## pepA – Probable cytosol aminopeptidase, Mycolicibacterium smegmatis [A0R069]

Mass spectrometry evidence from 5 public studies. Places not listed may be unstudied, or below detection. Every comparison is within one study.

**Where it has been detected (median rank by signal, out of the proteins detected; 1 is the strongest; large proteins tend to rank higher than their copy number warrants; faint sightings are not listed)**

- cultured cells	rank 120 of 3200 (4 studies, 24 to 220)

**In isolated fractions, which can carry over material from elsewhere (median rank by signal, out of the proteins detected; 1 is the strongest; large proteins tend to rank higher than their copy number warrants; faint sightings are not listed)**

- cultured cells, ribosomes	rank 65 of 3100 (1 study)
- cultured cells, soluble fraction	rank 290 of 1600 (1 study)

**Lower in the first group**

- ΔaltRP deletion vs ΔaltRP complemented with the altRP operon, zinc-limited, in ribosomes purified by sucrose cushion from Mycolicibacterium smegmatis mc2155 cultured in Sauton's medium without zinc supplementation: 1.9× (n=5)